**CD38, ADP-ribosyl cyclase/cyclic ADP-ribose hydrolase 1 in Homo sapiens**

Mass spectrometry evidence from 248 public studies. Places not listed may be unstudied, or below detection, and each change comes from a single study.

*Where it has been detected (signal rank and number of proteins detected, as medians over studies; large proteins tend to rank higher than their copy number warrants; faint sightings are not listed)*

• bone marrow plasma cells  no. 280 of 4900 (2 studies, 280 to 290)
• RPMI-8226 cells  no. 320 of 4900 (3 studies, 260 to 1100)
• semen  no. 200 of 1300 (2 studies, 130 to 280)
• B-ALL cells  no. 270 of 1800 (1 study)
• Ramos cells  no. 480 of 4500 (5 studies, 240 to 1700)
• seminal plasma  no. 160 of 460 (2 studies, 89 to 220)
• Burkitt lymphoma tumor  no. 520 of 4900 (1 study)
• pleura  no. 600 of 5500 (1 study)
• activated CD4+ T cells  no. 470 of 3400 (1 study)
• macrophages  no. 560 of 3600 (2 studies, 550 to 570)
• CD8+ T cell clones  no. 550 of 2800 (1 study)
• NCI-H929 cells  no. 960 of 8500 (1 study)
• CD4+ T cells  no. 1100 of 7700 (2 studies, 910 to 1200)
• monocyte-derived macrophages  no. 840 of 4300 (5 studies, 260 to 2300)
• 3D bone model  no. 780 of 3300 (1 study)
• thymus  no. 790 of 3100 (1 study)
• MOLT-4 cells  no. 1100 of 5600 (2 studies, 820 to 1400)
• brainstem  no. 1000 of 4000 (1 study)
• NALM-6 cells  no. 1400 of 8100 (1 study)
• CD8+ T cells  no. 880 of 2900 (1 study)
• olfactory bulb  no. 900 of 3000 (2 studies, 780 to 1000)
• distal colon  no. 710 of 1600 (1 study)
• nasal mucosa  no. 1100 of 4000 (1 study)
• MV4-11 cells  no. 1600 of 7400 (3 studies, 870 to 6100)
• AMO-1 cells  no. 1200 of 3900 (2 studies, 900 to 1500)
• vertebra bone marrow  no. 1500 of 5400 (1 study)
• vertebra  no. 1500 of 5700 (1 study)
• AML cells  no. 1600 of 6000 (3 studies, 1200 to 2000)
• pelvis bone marrow  no. 1500 of 5500 (1 study)
• sperm  no. 1200 of 3300 (8 studies, middle half 980 to 1400)
• pelvis  no. 1600 of 5400 (1 study)
• OCI-AML2 cells  no. 1600 of 5200 (2 studies, 1500 to 1700)
• brain  no. 1700 of 5700 (2 studies, 1600 to 1700)
• proximal colon  no. 870 of 1600 (1 study)
• bronchoalveolar lavage fluid  no. 990 of 2000 (1 study)
• high-grade glioma  no. 1500 of 4600 (1 study)
• tonsil  no. 1600 of 5000 (1 study)
• OCI-AML3 cells  no. 1500 of 4300 (3 studies, 810 to 2800)
• leukemic stem/progenitor cells  no. 2100 of 7800 (1 study)
• RS4;11 cells  no. 1800 of 5800 (1 study)
• P12-ICHIKAWA cells  no. 1400 of 3300 (1 study)
• CD34+ bone marrow cells  no. 1500 of 4100 (1 study)
• induced regulatory T cells  no. 1400 of 3500 (1 study)
• NB4 cells  no. 1700 of 4900 (2 studies, 730 to 2700)
• colon  no. 1700 of 4400 (5 studies, 640 to 3000)
• SeAx cells  no. 1500 of 3500 (1 study)
• cerebral cortex  no. 1900 of 5500 (4 studies, 630 to 3000)
• prostate  no. 1300 of 2500 (3 studies, 640 to 1600)
• UT-7 cells  no. 2000 of 5900 (1 study)
• CCRF-CEM cells  no. 1600 of 3600 (1 study)
• skin-derived mast cells  no. 1700 of 4100 (1 study)
• type 2 skeletal muscle fibers  no. 1200 of 1900 (1 study)
• skull  no. 1900 of 5100 (1 study)
• THP-1 cells (Homo sapiens with Mycobacterium marinum)  no. 1500 of 3100 (1 study)
• blood  no. 1600 of 3400 (1 study)
• mesenchymal stem cells  no. 2300 of 6800 (1 study)
• lung  no. 2800 of 9800 (2 studies, 2400 to 3300)
• muscle-tendon tissue  no. 1600 of 3000 (1 study)
• hippocampus  no. 1900 of 4200 (3 studies, 1100 to 2700)
• cultured cancer cells  no. 2600 of 8300 (1 study)
• skull bone marrow  no. 1900 of 4300 (1 study)
• peripheral blood AML blasts  no. 2200 of 5500 (1 study)
• A549 cells (Homo sapiens with Simian adenovirus Y25 with Severe acute respiratory syndrome coronavirus 2)  no. 2400 of 6400 (1 study)
• ALL-SIL cells  no. 1700 of 3300 (1 study)
• medulla oblongata  no. 1700 of 2900 (1 study)
• mobilized peripheral blood CD34+ cells  no. 2800 of 8300 (1 study)
• skeletal muscle fibers  no. 1500 of 2400 (1 study)
• Huh7 cells (Homo sapiens with MERS coronavirus)  no. 2600 of 6900 (1 study)
• white matter  no. 1900 of 3600 (3 studies, 1100 to 2000)
• colon mucosa  no. 2100 of 4600 (2 studies, 2000 to 2200)
• intestine  no. 1400 of 2200 (1 study)
• MM.1S cells  no. 2500 of 6400 (6 studies, 2000 to 4300)
• A549 cells (Homo sapiens with Influenza A virus)  no. 2700 of 7100 (4 studies, 2400 to 3200)
• nasal epithelium ALI culture  no. 2100 of 4300 (1 study)
• nasal epithelium ALI culture (Homo sapiens with Severe acute respiratory syndrome coronavirus 2)  no. 2100 of 4300 (1 study)
• TEX cells  no. 2700 of 6800 (1 study)
• hippocampal graft (Homo sapiens with Mus musculus)  no. 2900 of 7600 (1 study)
• skeletal muscle  no. 2100 of 4200 (5 studies, 1200 to 2700)
• T cells  no. 2400 of 5100 (3 studies, 1100 to 2900)
• acute myeloid leukemia cells  no. 2200 of 4300 (1 study)
• colorectal tumor  no. 3300 of 10000 (1 study)
• melanoma  no. 2900 of 7300 (1 study)
• ileum  no. 2000 of 3500 (1 study)
• THP-1 macrophages  no. 2400 of 4900 (5 studies, 1100 to 4600)
• T-ALL cells  no. 2300 of 4800 (2 studies, 1400 to 3200)
• blood neutrophils  no. 2300 of 4600 (2 studies, 1100 to 3500)
• THP-1 cells  no. 2700 of 6100 (7 studies, 1300 to 3400)
• Jurkat cells  no. 2800 of 6700 (8 studies, middle half 2200 to 3400)
• olfactory mucosa  no. 2000 of 3300 (1 study)
• U937 cells  no. 2800 of 6400 (3 studies, 2400 to 3900)
• cerebellum  no. 2000 of 3300 (2 studies, 1500 to 2600)
• OCI-Ly1 cells  no. 3200 of 7900 (1 study)
• synovial membrane  no. 3000 of 7000 (1 study)
• peripheral blood leukemia cells  no. 2700 of 5600 (3 studies, 2000 to 2900)
• thoracic aorta  no. 3000 of 6800 (1 study)
• OPM-2 cells  no. 3200 of 8100 (1 study)
• colon submucosa/wall  no. 2000 of 3000 (1 study)
• A549 cells (Homo sapiens with Severe acute respiratory syndrome coronavirus 2)  no. 2500 of 4500 (3 studies, 960 to 3100)
• CA1 region of hippocampus  no. 2700 of 5300 (1 study)
• occipital artery  no. 2400 of 4200 (1 study)
• Huh7 cells (Homo sapiens with SARS coronavirus)  no. 3000 of 6500 (1 study)
• dentate gyrus  no. 2600 of 4900 (1 study)
• A549-ACE2 cells (Homo sapiens with Severe acute respiratory syndrome-related coronavirus)  no. 2800 of 5700 (1 study)
• CD4+ CAR-T cells  no. 2700 of 5100 (1 study)
• PL-21 cells  no. 2900 of 5700 (1 study)
• MM6 cells  no. 3000 of 5900 (1 study)
• lymphoblastoid cells  no. 2300 of 3600 (2 studies, 1900 to 2800)
• head and neck squamous cell carcinoma tumor  no. 3700 of 9200 (1 study)
• frontal cortex  no. 2900 of 5500 (2 studies, 1900 to 3900)
• Mono-Mac-6 cells  no. 3000 of 6000 (1 study)
• pancreatic tumor  no. 3600 of 8200 (2 studies, 2200 to 4900)
• A549 cells  no. 3300 of 7100 (12 studies, middle half 2200 to 4300)
• AML blasts  no. 3000 of 5800 (2 studies, 2100 to 3800)
• peripheral blood mononuclear cells  no. 3100 of 6300 (3 studies, 3100 to 3700)
• SET-2 cells  no. 3000 of 5900 (1 study)
• substantia nigra  no. 2800 of 5000 (2 studies, 2400 to 3200)
• OCI-AML5 cells  no. 3100 of 5900 (1 study)
• breast tumor  no. 3300 of 6700 (1 study)
• MOLM-13 cells  no. 3100 of 5800 (3 studies, 650 to 5800)
• naive T cells  no. 3000 of 5400 (1 study)
• breast  no. 3200 of 5900 (1 study)
• CD34+ hematopoietic stem/progenitor cells  no. 3500 of 7000 (1 study)
• lung tumor  no. 3400 of 6600 (3 studies, 2100 to 3600)
• oral squamous cell carcinoma  no. 2900 of 4600 (1 study)
• bile duct  no. 3000 of 4600 (1 study)
• liver  no. 3100 of 4900 (8 studies, middle half 2700 to 3400)
• JJN-3 cells  no. 4100 of 8400 (1 study)
• SIG-M5 cells  no. 3400 of 5800 (1 study)
• CD8+ CAR-T cells  no. 3600 of 6400 (1 study)
• A549-ACE2 cells (Homo sapiens with Severe acute respiratory syndrome coronavirus 2)  no. 3500 of 6000 (2 studies, 2800 to 4100)
• prefrontal cortex  no. 4200 of 8500 (1 study)
• perirhinal cortex  no. 3200 of 4900 (1 study)
• iPSC-derived macrophages  no. 4400 of 9100 (1 study)
• ML-2 cells  no. 3500 of 5800 (1 study)
• RC-K8 cells  no. 4100 of 7800 (1 study)
• A549-ACE2 cells  no. 3700 of 6000 (2 studies, 3000 to 4300)
• ovarian tumor  no. 4100 of 7300 (1 study)
• A549-hACE2 cells (Homo sapiens with Severe acute respiratory syndrome coronavirus 2)  no. 4000 of 6700 (1 study)
• THP-1 cells (Homo sapiens with Semliki Forest virus)  no. 3400 of 4900 (1 study)
• A549-hACE2 cells  no. 4000 of 6700 (1 study)
• SKM-1 cells  no. 3900 of 6000 (1 study)
• SEM cells  no. 4600 of 8100 (1 study)
• THP-1 macrophages (Homo sapiens with Vaccinia virus)  no. 4400 of 7200 (1 study)
• adrenal gland  no. 4100 of 6300 (1 study)
• U1 cells (Homo sapiens with Human immunodeficiency virus 1)  no. 4200 of 6400 (1 study)
• K562 cells  no. 4800 of 8100 (1 study)
• metastatic pancreatic ductal adenocarcinoma tumor  no. 4700 of 7000 (1 study)

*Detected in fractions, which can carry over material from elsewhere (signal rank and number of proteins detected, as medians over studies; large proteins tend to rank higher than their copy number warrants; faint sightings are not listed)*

• plasma cells, cell surface  no. 3 of 3500 (1 study)
• myeloma plasma cells, cell surface  no. 6 of 2000 (1 study)
• KOPN-8 cells, cell surface  no. 7 of 2100 (1 study)
• CD138+ myeloma plasma cells, cell surface  no. 4 of 510 (1 study)
• REH cells, cell surface  no. 10 of 2300 (1 study)
• RS4;11 cells, cell surface  no. 17 of 2600 (1 study)
• B-ALL cell lines, cell surface  no. 11 of 750 (1 study)
• RPMI 8226 cells, cell surface  no. 22 of 2900 (2 studies, 18 to 27)
• myeloma cell lines, cell surface  no. 15 of 850 (1 study)
• SUP-B15 cells, cell surface  no. 34 of 2300 (1 study)
• BJAB cells, cell surface  no. 23 of 940 (1 study)
• BEL-1 cells, cell surface  no. 45 of 2300 (1 study)
• AMO-1 cells, cell surface  no. 48 of 2600 (3 studies, 41 to 58)
• TOM-1 cells, cell surface  no. 54 of 2300 (1 study)
• L363 cells, cell surface  no. 63 of 3000 (1 study)
• SupT1 cells, virions (Homo sapiens with Human immunodeficiency virus 1)  no. 38 of 370 (1 study)
• THP-1 cells, cell surface  no. 46 of 540 (1 study)
• P493-6 cells, membranes  no. 110 of 2700 (1 study)
• EBV B lymphoblastoid cells, cell surface  no. 110 of 2700 (1 study)
• seminal plasma, extracellular vesicles  no. 100 of 2200 (1 study)
• MM.1S cells, cell surface  no. 140 of 2900 (1 study)
• SEM cells, cell surface  no. 130 of 2400 (1 study)
• B cells, cell surface  no. 71 of 380 (1 study)
• B cells, cell surface (Homo sapiens with Human gammaherpesvirus 4)  no. 84 of 410 (1 study)
• primary NK cells, extracellular vesicles  no. 170 of 1700 (1 study)
• CD4+ T cells, extracellular vesicles  no. 150 of 1000 (1 study)
• regulatory T cells, extracellular vesicles  no. 160 of 840 (1 study)
• lung, extracellular vesicles  no. 240 of 1800 (1 study)
• natural killer cells, extracellular vesicles  no. 160 of 700 (1 study)
• white matter, extracellular vesicles  no. 370 of 3500 (1 study)
• monocytes, cell surface  no. 140 of 500 (1 study)
• appendix, lysosome-enriched fraction  no. 320 of 2100 (1 study)
• spinal cord, synaptoneurosomes  no. 550 of 5500 (1 study)
• ARH-77 cells, cell surface  no. 370 of 2500 (1 study)
• Jurkat cells, extracellular vesicles  no. 620 of 4100 (2 studies, 580 to 650)
• ascites, extracellular vesicles  no. 600 of 2900 (1 study)
• hippocampus, RIPA buffer extract  no. 740 of 4200 (1 study)
• KE-37 cells, centrosomes  no. 640 of 3000 (1 study)
• A549 cells, late endosomes (Homo sapiens with Influenza A virus)  no. 1900 of 7200 (1 study)
• A549 cells, early endosomes (Homo sapiens with Influenza A virus)  no. 2000 of 7400 (1 study)

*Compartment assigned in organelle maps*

• plasma membrane (UniProt gives cell surface and membrane)  A549 cells

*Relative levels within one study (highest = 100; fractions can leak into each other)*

• haematopoietic and lymphoid cancer cell lines 100, upper aerodigestive tract cancer cell lines 12, liver cancer cell lines 12, breast cancer cell lines 11, down to kidney cancer cell lines 5
• HCC70 cells 100, BT-549 cells 34, HCC1937 cells 17, HCC1569 cells 12, down to LCC2 cells 8
• HCC2157 cells 100, BT-549 cells 72, HCC1599 cells 54, MDA-MB-453 cells 48, down to MDA-MB-231 cells 37
• Kupffer cells 100
• REH cells cell surface 100, KOPN-8 cells cell surface 59, RS4;11 cells cell surface 30, SUP-B15 cells cell surface 20, down to BV-173 cells cell surface 1
• OCI-AML3 cells 100, OCI-AML2 cells 81, RS4;11 cells 74, UT-7 cells 63, down to MV4-11 cells 2
• DND-41 cells 100, Kasumi-10 cells 59, MOLT-17 cells 59, COG-LL-394h cells 53, down to NALM-16 cells 8
• Jurkat cells 100, A549 cells 2, GAMG cells 2, U2OS cells 1
• NOMO-1 cells 100, MOLM-16 cells 24

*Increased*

• MDM2 knockout vs non-targeting control, both infected with SARS-CoV-2, in human A549 lung adenocarcinoma cells expressing ACE2 and H2B-mRFP, infected with SARS-CoV-2: 1.6× (n=4)
• dexamethasone (1 µM, 48 h) vs untreated, in human A549 lung adenocarcinoma cells: 2× (n=4)
• wild-type IFN-beta 10x vs mock, in human A549 lung epithelial cells carrying an ISG15-promoter Renilla reporter (AIR cells): 1.8× (n=3)
• IFN-beta deltaS13 10x vs mock, in human A549 lung epithelial cells carrying an ISG15-promoter Renilla reporter (AIR cells): 3.2× (n=3)
• nsp15 H235A EndoU mutant vs wild-type SARS-CoV-2 (72 h), in human stem cell-derived lung alveolar type II epithelial cells: 3.4× (n=3)
• nsp15 K290A EndoU mutant vs wild-type SARS-CoV-2 (72 h), in human stem cell-derived lung alveolar type II epithelial cells: 4.2× (n=3)
• Crohn's disease affected area vs control, in ascending colon biopsies from pediatric patients: 4.5× (n=32)
• ulcerative colitis affected area vs control, in ascending colon biopsies from pediatric patients: 9× (n=30)
• EBV infection (4 days) vs uninfected, in primary B cells isolated from human peripheral blood and cultured: 1.6× (n=3)
• EBV infection (7 days) vs uninfected, in primary B cells isolated from human peripheral blood and cultured: 2.3× (n=3)
• EBV infection (14 days) vs uninfected, in primary B cells isolated from human peripheral blood and cultured: 3.2× (n=3)
• EBV infection (28 days) vs uninfected, in primary B cells isolated from human peripheral blood and cultured: 4× (n=3)
• c9+FTLD-TDP vs healthy control, in brain tissue from human donors: 2× (n=10)
• ancestral SARS-CoV-2 (3 days) vs not infected, in human Calu-3 lung adenocarcinoma cells: 1.3× (n=3)
• ancestral SARS-CoV-2 (7 days) vs UV-inactivated ancestral virus, in human Calu-3 lung adenocarcinoma cells: 1.7× (n=3)
• ancestral SARS-CoV-2 (7 days) vs not infected, in human Calu-3 lung adenocarcinoma cells: 1.7× (n=3)
• alpha variant SARS-CoV-2 (7 days) vs not infected, in human Calu-3 lung adenocarcinoma cells: 2× (n=3)
• IFNα2a vs untreated, in cell surface-enriched proteins from primary human CD14+ monocytes cultured overnight: 3.6× (n=5)
• 100 U interferon-beta vs vehicle at time point 7, in primary human CD4 T cells: 1.7× (n=4)
• 1000 U interferon-beta vs vehicle at time point 7, in primary human CD4 T cells: 1.7× (n=4)
• ATRA (10 µM, 72 h) vs no ATRA, wild type, in human HL-60 cells: quantified only in WT 72 h ATRA (n=2)
• ulcer edge vs paired non-involved tissue, in ileal biopsies from patients with Crohn's disease: 2.8× (n=8)
• TNFα and IL-1β stimulation (7 days) vs unstimulated, in small extracellular vesicles from the supernatant of human iPSC-derived astrocytes: quantified only in TNFα+IL-1β D7 (n=5)
• TNFα and IL-1β stimulation (14 days) vs unstimulated, in small extracellular vesicles from the supernatant of human iPSC-derived astrocytes: quantified only in TNFα+IL-1β D14 (n=5)
• IFNγ plus LPS (48 h) vs untreated, in macrophages differentiated from human induced pluripotent stem cells: quantified only in M1 IFNγ+LPS (n=3)
• IFNγ plus LPS vs IL-4 (48 h), in macrophages differentiated from human induced pluripotent stem cells: quantified only in M1 IFNγ+LPS (n=3)
• LPS (24 h) vs unstimulated, in human iPSC-derived macrophages (KOLF2 line) differentiated in culture: 3.5× (n=3)
• 1000 nM PTN vs untreated, in human iPSC-derived microglia-like cells: 2.5× (n=4)
• CTL019 CAR-T cells (3 days) vs no CAR-T cells, non-targeting control, in human JeKo-1 mantle cell lymphoma cells with CRISPR activation: 11× (n=3)
• lymphocyte-rich hepatocellular carcinoma vs adjacent normal tissue, in formalin-fixed paraffin-embedded liver tissue from patients with hepatocellular carcinoma: 2.5× (n=13)
• lung tumor vs normal tumor-adjacent tissue, in lung tissue of non-small cell lung cancer patients: 2.2× (n=25)
• M1 macrophages vs monocytes, in monocyte-derived myeloid cells from healthy human blood donors vs monocytes from healthy human blood donors: 4.2× (n=3)
• YKL-06-102 (24 h) vs DMSO, in human MM.1S multiple myeloma cells: 1.3× (n=2)
• IFNα2a vs untreated, in cell surface-enriched proteins from primary human pan-monocytes cultured overnight: 2.6× (n=2)
• M1 polarization (LPS + IFN-gamma) vs M2 polarization (IL-4 + IL-13), in in vitro polarized macrophages derived from blood monocytes of healthy donors: 15× (n=3)
• IFN-γ (24 h) vs no IFN-γ, both with negative control siRNA, in human NCI-H1944 lung adenocarcinoma cells: 2.4× (n=3)
• IFN-γ (48 h) vs no IFN-γ, both with negative control siRNA, in human NCI-H1944 lung adenocarcinoma cells: 2.6× (n=3)
• IFN-γ (24 h) vs no IFN-γ, both with PTP4A1 siRNA, in human NCI-H1944 lung adenocarcinoma cells: 2.2× (n=3)
• IFN-γ (48 h) vs no IFN-γ, both with PTP4A1 siRNA, in human NCI-H1944 lung adenocarcinoma cells: 2.2× (n=3)
• ALAS1 sgRNA vs scrambled sgRNA, 6 days after doxycycline, in human OCI-AML3 acute myeloid leukemia cells with doxycycline-induced sgRNA expression: 1.5× (n=4)
• CTCF degradation by IAA (48 h) vs untreated, in human SEM B-cell acute lymphoblastic leukemia cells carrying an auxin-inducible degron on CTCF: 2.2× (n=3)
• differentiation for 10 days vs undifferentiated, wild type, in human SH-SY5Y neuroblastoma cells: quantified only in WT differentiated 10 (n=3)
• MVA infection (12 h) vs mock-infected (12 h), in PMA-differentiated human THP-1 macrophages: 1.8× (n=2)
• MVA infection with cytosine arabinoside (12 h) vs mock-infected (12 h), in PMA-differentiated human THP-1 macrophages: 1.7× (n=2)
• LPS + IFNγ (48 h) vs PBS control, in PMA-differentiated human THP-1 macrophages: 11× (n=4)
• DON vs untreated, in human U1 promonocytic cells latently infected with HIV-1: 1.4× (n=3)
• DON vs untreated, in human U937 promonocytic cells: 1.6× (n=3)
• DON plus prostratin vs untreated, in human U937 promonocytic cells: 1.5× (n=3)

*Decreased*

• bleomycin (60 ug/mL, 72 h) vs DMSO control, in human A549 lung adenocarcinoma cells: 2× (n=5)
• ML-792 (SUMOi) vs DMSO, 24 h after induction, in chromatin fraction of human BLaER1 cells: 1.9× (n=3)
• SARS-CoV infection (24 h) vs mock, in human Huh7 hepatoma cells: 1.5× (n=3)
• SARS-CoV infection (48 h) vs mock, in human Huh7 hepatoma cells: 1.6× (n=3)
• RNF19B activation vs non-targeting control, both after CTL019 CAR-T cells, in human JeKo-1 mantle cell lymphoma cells with CRISPR activation: 3× (n=3)
• M2a vs M1 polarization, both in 2D culture, in human macrophages cultured on type I collagen: 39× (n=2)
• M2a (M-CSF, then IL-4 and IL-13) vs M1 (GM-CSF, then LPS and IFN-γ), in primary human monocyte-derived macrophages differentiated in vitro from blood CD14+ monocytes: quantified only in M1 (n=4)
• M2c (M-CSF, then IL-10) vs M1 (GM-CSF, then LPS and IFN-γ), in primary human monocyte-derived macrophages differentiated in vitro from blood CD14+ monocytes: quantified only in M1 (n=4)
• EZH2 inhibitor vs DMSO, in human OCI-Ly18 diffuse large B cell lymphoma cells: 1.8× (n=4)
• DOT1L inhibitor plus EZH2 inhibitor vs DMSO, in human OCI-Ly18 diffuse large B cell lymphoma cells: 1.5× (n=4)
• CD38 CRISPRi knockdown vs non-targeting sgRNA, in human RPMI-8226 myeloma cells (surface-captured proteins): 91× (n=3)
• long-term endurance training vs untrained, in men, in vastus lateralis skeletal muscle of adult men: 1.6× (n=9)
• ERAP1 inhibitor compound 3 (10 µM, 6 days) vs DMSO control, in human THP-1 leukemia cells: 22× (n=3)

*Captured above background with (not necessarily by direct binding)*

• EV RNA-tagged pull-down vs control, 5 h co-incubation, in RNA-binding protein pull-downs from human Jurkat T cells co-incubated with EVs from RBE cells: quantified only in EV RNA 5 h (n=3)
• surface biotinylation pull-down vs non-biotinylated control, in KMT2A-rearranged B-cell precursor acute lymphoblastic leukemia patient-derived xenograft cells isolated from spleens of NSG mice: quantified only in Biotinylated (n=11)

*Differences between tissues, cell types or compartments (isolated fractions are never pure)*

• membrane/organelle fraction vs cytosol, resting cells, in Homo sapiens CD4+ T cells: 2.4× higher (n=3)
• isolated cerebral vessels vs bulk cortical tissue, in cortical brain tissue of healthy adult humans: 2.3× lower (n=4)
• 30,000 g pellet vs 10,000 g pellet, in extracellular vesicles from conditioned medium of human Jurkat cells: 1.8× higher (n=3)
• 100,000 g pellet vs 10,000 g pellet, in extracellular vesicles from conditioned medium of human Jurkat cells: 3× higher (n=3)
• RS4;11 B-ALL cells vs EBV B lymphoblastoid cells, in Homo sapiens cell surface: 5× higher (n=3)